cox-18 – Cytochrome OXidase assembly protein, Caenorhabditis elegans

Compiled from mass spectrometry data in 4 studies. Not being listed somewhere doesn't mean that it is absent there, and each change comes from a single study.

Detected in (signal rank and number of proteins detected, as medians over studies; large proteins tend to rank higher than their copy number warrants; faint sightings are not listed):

- young adult [#3100 of 4900 (1 study)]
- whole animal [#3300 of 5500 (2 studies, 2400 to 4200)]

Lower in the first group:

- insoluble protein aggregates from Caenorhabditis elegans; day 6 vs day 0, wild type: 1.9-fold (n=3)